== TIMM17B – Mitochondrial import inner membrane translocase subunit Tim17-B in Homo sapiens [O60830] (entries 1 to 193 of 387) ==

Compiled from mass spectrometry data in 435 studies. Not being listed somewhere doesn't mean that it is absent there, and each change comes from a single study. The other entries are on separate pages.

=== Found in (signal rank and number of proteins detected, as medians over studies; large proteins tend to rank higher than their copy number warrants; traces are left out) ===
  jejunal enteroids: no. 700 of 6700 (1 study)
  D283 Med cells: no. 1100 of 9600 (1 study)
  jejunal enterocytes: no. 1000 of 6200 (1 study)
  jejunal mucosa: no. 1400 of 6400 (1 study)
  OV231 cells: no. 1500 of 7200 (1 study)
  BE(2)-C cells: no. 1500 of 7400 (1 study)
  CD4+ CAR-T cells: no. 1400 of 5100 (1 study)
  pancreatic duct-like organoids: no. 1300 of 4200 (1 study)
  Huh7 cells (Homo sapiens with Severe acute respiratory syndrome coronavirus 2): no. 1800 of 7600 (1 study)
  KM12 cells: no. 1700 of 6700 (1 study)
  293T cells: no. 1900 of 7600 (1 study)
  Merkel cell carcinoma xenograft tumor (Homo sapiens with Mus musculus): no. 2300 of 11000 (1 study)
  prostate tumor orthograft (Homo sapiens with Mus musculus): no. 1100 of 2700 (1 study)
  293T cells (Homo sapiens with Severe acute respiratory syndrome coronavirus 2): no. 1900 of 7600 (1 study)
  primary hepatocytes: no. 1600 of 5400 (2 studies, 780 to 2500)
  BT12 cells: no. 1200 of 2400 (1 study)
  LUHMES cells: no. 1800 of 4700 (2 studies, 1100 to 2400)
  bile duct: no. 1800 of 4600 (1 study)
  iPSC-derived neurons: no. 2300 of 6900 (5 studies, 1500 to 4100)
  left ventricle: no. 2300 of 6700 (2 studies, 1700 to 2800)
  microglia: no. 2400 of 7200 (1 study)
  HMC3 cells: no. 2600 of 8100 (2 studies)
  leukemic stem/progenitor cells: no. 2600 of 7800 (1 study)
  T47D cells: no. 2000 of 4700 (4 studies, 1900 to 2100)
  ChiPS4 cells: no. 1800 of 3900 (1 study)
  LNCaP cells: no. 2300 of 6100 (6 studies, 1100 to 4300)
  T-REx-293 cells: no. 2500 of 7100 (2 studies, 2100 to 2900)
  neural stem cells: no. 2700 of 8400 (2 studies, 2500 to 3000)
  iPSC-derived cardioids: no. 2000 of 4600 (1 study)
  CD8+ CAR-T cells: no. 2400 of 6400 (1 study)
  Huh7 cells: no. 2600 of 7500 (8 studies, middle half 1600 to 3300)
  K562 cells: no. 2400 of 6200 (14 studies, middle half 1900 to 3100)
  Calu-3 cells: no. 2700 of 7400 (2 studies, 2200 to 3200)
  NCI-H1975 cells: no. 2800 of 7900 (1 study)
  trophectoderm-like cells: no. 2900 of 8600 (1 study)
  imBMEP-A cells: no. 1900 of 3500 (1 study)
  mobilized peripheral blood CD34+ cells: no. 2900 of 8300 (1 study)
  HEK293 cells: no. 2700 of 7000 (33 studies, middle half 1900 to 3900)
  PEO1 cells: no. 2500 of 6300 (1 study)
  iPSC-derived cardiomyocytes: no. 2600 of 6500 (3 studies, 1900 to 3800)
  rectal cancer: no. 2000 of 4000 (1 study)
  Caco-2 cells (Homo sapiens with Severe acute respiratory syndrome coronavirus 2): no. 2800 of 7400 (1 study)
  SK-MEL-2 cells: no. 2600 of 6600 (1 study)
  Caco-2 cells: no. 2700 of 7100 (2 studies)
  OV81.2 cells: no. 2700 of 7200 (1 study)
  HepG2 cells: no. 2700 of 7200 (15 studies, middle half 2400 to 3500)
  A549 cells (Homo sapiens with Influenza A virus): no. 3000 of 8600 (3 studies, 1700 to 3400)
  N/TERT-1 keratinocytes: no. 2700 of 6900 (1 study)
  H441 cells: no. 2900 of 7600 (1 study)
  neural progenitor cells: no. 2800 of 7500 (2 studies, 2600 to 3100)
  HEK293T cells: no. 2700 of 6300 (23 studies, middle half 2100 to 3300)
  Jurkat cells: no. 2900 of 7500 (7 studies, 1100 to 5000)
  GSC456 glioblastoma stem cells: no. 2800 of 7000 (1 study)
  H460 cells: no. 2800 of 6500 (1 study)
  RH36 cells: no. 2200 of 4300 (1 study)
  MIA PaCa-2 cells: no. 2700 of 6100 (5 studies, 1700 to 4000)
  Calu-3 cells (Homo sapiens with Severe acute respiratory syndrome coronavirus 2): no. 3000 of 7400 (3 studies, 2800 to 4500)
  A2780 cells: no. 3000 of 7600 (2 studies, 2700 to 3300)
  germinal vesicle oocytes: no. 2700 of 6000 (1 study)
  DLD-1 cells: no. 3300 of 8900 (3 studies, 3100 to 4800)
  gastric cancer cell lines: no. 3000 of 7500 (1 study)
  HAP1 cells: no. 3000 of 7100 (9 studies, middle half 1800 to 3900)
  hepatocytes: no. 2400 of 4800 (4 studies, 1800 to 3000)
  CD4+ T cells: no. 3100 of 7700 (2 studies, 2800 to 3400)
  A375R cells: no. 2700 of 5600 (1 study)
  cultured cancer cells: no. 3300 of 8300 (1 study)
  induced pluripotent stem cells: no. 3200 of 7800 (10 studies, middle half 2600 to 3500)
  U2OS cells: no. 2900 of 6600 (9 studies, middle half 2000 to 3600)
  HEK293 Flp-In cells: no. 3300 of 8400 (1 study)
  HEK293A cells: no. 2400 of 4400 (1 study)
  MCF7 cells: no. 3000 of 6900 (11 studies, middle half 2500 to 3100)
  A549 cells: no. 3100 of 7100 (14 studies, middle half 2400 to 3800)
  LGG275 astrocytoma cells: no. 2700 of 5300 (1 study)
  A549-ACE2 cells (Homo sapiens with Severe acute respiratory syndrome coronavirus 2): no. 2700 of 5200 (3 studies, 2600 to 3200)
  iPSC-derived midbrain dopaminergic neurons: no. 3100 of 6800 (2 studies, 2100 to 4100)
  MKL-1 cells (Homo sapiens with Merkel cell polyomavirus): no. 2400 of 3900 (1 study)
  heart: no. 2500 of 4200 (1 study)
  liver: no. 2900 of 5800 (6 studies, 1900 to 5200)
  WaGa cells (Homo sapiens with Merkel cell polyomavirus): no. 2400 of 4000 (1 study)
  HEL cells: no. 2800 of 5500 (1 study)
  Huh7 xenograft tumor (Homo sapiens with Mus musculus): no. 2500 of 4400 (1 study)
  prostate cancer cells: no. 3500 of 8400 (2 studies, 3300 to 3700)
  BT-549 cells: no. 3200 of 7000 (1 study)
  cerebral organoids: no. 3000 of 6100 (4 studies, 2400 to 3500)
  AML blasts: no. 2900 of 5800 (2 studies, 2300 to 3500)
  SEM cells: no. 3500 of 8100 (1 study)
  mature monocyte-derived dendritic cells: no. 2400 of 3800 (1 study)
  cardiac organoids: no. 2700 of 5000 (2 studies, 1900 to 3600)
  RKO cells: no. 3300 of 7300 (3 studies, 2800 to 4700)
  NB1 cells: no. 3600 of 8300 (2 studies, 3500 to 3600)
  Kasumi-1 cells: no. 3000 of 5900 (1 study)
  keratinocytes: no. 2300 of 3300 (1 study)
  A673 cells: no. 3100 of 6300 (1 study)
  iPSC-derived cardiomyocyte differentiation culture: no. 2600 of 4400 (1 study)
  RD cells: no. 3500 of 7700 (2 studies, 2900 to 4000)
  LM3 cells: no. 2900 of 5300 (1 study)
  AML cells: no. 3100 of 5800 (2 studies, 2300 to 3800)
  embryonic stem cells: no. 3400 of 7200 (3 studies, 2000 to 4700)
  A549-ACE2 cells: no. 3000 of 5700 (3 studies, 2400 to 3600)
  A549 cells (Homo sapiens with Influenza B virus): no. 2900 of 5300 (1 study)
  SW1463 cells: no. 3800 of 8600 (1 study)
  EA.hy926 cells: no. 3600 of 7900 (2 studies, 3500 to 3700)
  A375 cells: no. 3200 of 6000 (7 studies, 1800 to 4400)
  low-grade serous ovarian cancer cells: no. 2400 of 3400 (1 study)
  cervical squamous cell carcinoma cells: no. 3300 of 6300 (1 study)
  H1299 cells: no. 3500 of 7500 (2 studies, 1900 to 5200)
  MDA-MB-231 cells: no. 2900 of 5100 (7 studies, 1900 to 3700)
  BLM cells: no. 3600 of 7700 (1 study)
  iPSC-derived astrocytes: no. 3400 of 6800 (3 studies, 2900 to 3800)
  OVCAR-3 cells: no. 3900 of 8700 (2 studies, 2000 to 5700)
  kidney cortex: no. 3300 of 6200 (1 study)
  giant cell tumor of bone cells: no. 3500 of 7000 (1 study)
  LS174T cells: no. 3200 of 6000 (1 study)
  cholangiocytes: no. 3600 of 7500 (1 study)
  MV4-11 cells: no. 3600 of 7400 (3 studies, 2600 to 3700)
  colon goblet cells: no. 3500 of 6800 (1 study)
  Huh7 cells (Homo sapiens with MERS coronavirus): no. 3500 of 6900 (1 study)
  umbilical vein endothelial cells: no. 3400 of 6500 (1 study)
  monocyte-derived mature dendritic cells (Homo sapiens with Human alphaherpesvirus 2): no. 2600 of 3900 (1 study)
  colorectal cancer organoids: no. 3300 of 6300 (2 studies, 3100 to 3600)
  OVCAR-8 cells: no. 3300 of 6000 (1 study)
  monocyte-derived mature dendritic cells: no. 2600 of 3900 (1 study)
  TT cells: no. 3800 of 8100 (1 study)
  NB4 cells: no. 3300 of 6000 (1 study)
  Mono-Mac-6 cells: no. 3300 of 6000 (1 study)
  lung: no. 4000 of 8800 (1 study)
  A549-ACE2 cells (Homo sapiens with Severe acute respiratory syndrome-related coronavirus): no. 2900 of 4800 (1 study)
  osteosarcoma cells: no. 3600 of 7100 (1 study)
  iPSC-derived macrophages: no. 3600 of 7200 (2 studies, 3100 to 4200)
  acute myeloid leukemia cells: no. 2800 of 4300 (1 study)
  renal proximal tubular epithelial cells: no. 3700 of 7500 (1 study)
  colon organoids: no. 3700 of 7500 (1 study)
  OE33 cells: no. 3200 of 5500 (1 study)
  HT-29 cells: no. 4100 of 9100 (3 studies, 670 to 5000)
  HL-60 cells: no. 3300 of 5700 (3 studies, 3000 to 3500)
  A431 cells: no. 3900 of 7900 (3 studies, 2600 to 5100)
  iPSC-derived endothelial cells: no. 3600 of 6700 (1 study)
  peripheral blood AML blasts: no. 3200 of 5500 (1 study)
  interventricular septum: no. 3200 of 5400 (1 study)
  brain organoids (Homo sapiens with Oropouche virus): no. 3200 of 5200 (1 study)
  QBI-293 cells: no. 3600 of 7000 (1 study)
  renal proximal tubular epithelial cells (Homo sapiens with BK polyomavirus): no. 3800 of 7500 (1 study)
  valve interstitial cells: no. 3800 of 7600 (1 study)
  HT-1080 cells: no. 4000 of 8200 (3 studies, 3100 to 4700)
  THP-1 macrophages: no. 3300 of 5600 (1 study)
  proximal tubular epithelial cells: no. 3500 of 6400 (1 study)
  OCI-Ly1 cells: no. 3900 of 7900 (1 study)
  heart left ventricle: no. 3600 of 6800 (2 studies, 3100 to 4100)
  A549 cells (Homo sapiens with Simian adenovirus Y25 with Severe acute respiratory syndrome coronavirus 2): no. 3500 of 6400 (1 study)
  OCI-AML3 cells: no. 3100 of 5100 (2 studies, 2600 to 3700)
  SKM-1 cells: no. 3400 of 6000 (1 study)
  cortical organoids: no. 3400 of 6100 (1 study)
  PC-3 cells: no. 3800 of 7500 (5 studies, 3000 to 4300)
  HMy2.C1R cells: no. 3900 of 7700 (1 study)
  HD-MB03 cells: no. 3000 of 4300 (2 studies, 2400 to 3500)
  KG-1a cells: no. 3500 of 6000 (1 study)
  KG-1 cells: no. 3500 of 6000 (1 study)
  induced neurons: no. 4200 of 8700 (2 studies, 3400 to 5100)
  MM1 cells: no. 3600 of 6400 (2 studies, 3600 to 3700)
  SK-MEL-147 cells: no. 4100 of 8000 (1 study)
  liver metastasis: no. 3800 of 7000 (1 study)
  SH-SY5Y cells: no. 4000 of 7500 (7 studies, 2200 to 5700)
  MCF10A cells: no. 3900 of 7300 (4 studies, 3400 to 5000)
  KMS-34 cells: no. 3100 of 4700 (1 study)
  U-87 MG cells: no. 3900 of 7400 (1 study)
  SaOS-2 cells: no. 3800 of 7000 (1 study)
  myocardium: no. 3500 of 6000 (1 study)
  SW480 cells: no. 4100 of 7900 (5 studies, 2500 to 5500)
  astrocytes (Homo sapiens with Human immunodeficiency virus 1 with Severe acute respiratory syndrome coronavirus 2): no. 3500 of 5600 (1 study)
  intestinal organoid monolayers (Homo sapiens with microbial community): no. 3700 of 6300 (1 study)
  NT2-D1 cells: no. 3200 of 4800 (1 study)
  PLB-985 cells: no. 3600 of 5900 (1 study)
  ME-1 cells: no. 3600 of 5800 (1 study)
  LPS141 cells: no. 4300 of 8200 (1 study)
  OCI-AML2 cells: no. 3700 of 6100 (1 study)
  SIG-M5 cells: no. 3600 of 5800 (1 study)
  blastocyst: no. 3600 of 5800 (1 study)
  NCI-H929 cells: no. 4400 of 8500 (1 study)
  peripheral blood leukemia cells: no. 3600 of 5600 (3 studies, 2900 to 4000)
  NCI-H1568 cells: no. 4000 of 7200 (1 study)
  Panc-1 cells: no. 3800 of 6200 (4 studies, 2400 to 5300)
  SK-N-BE(2) cells: no. 4200 of 7600 (1 study)
  PL-21 cells: no. 3700 of 5700 (1 study)
  IMR-90 cells: no. 4200 of 7500 (1 study)
  telencephalic organoids: no. 3700 of 5900 (1 study)
  SET-2 cells: no. 3700 of 5900 (1 study)
  intestinal epithelial cell monolayers: no. 3600 of 5500 (1 study)
  Huh7 cells (Homo sapiens with SARS coronavirus): no. 3900 of 6500 (1 study)
  retinal pigment epithelium: no. 4100 of 7100 (1 study)
  MM6 cells: no. 3800 of 5900 (1 study)
  thoracic aorta: no. 4000 of 6800 (1 study)
  OCI-AML5 cells: no. 3800 of 5900 (1 study)
  PSN1 cells: no. 4700 of 8900 (1 study)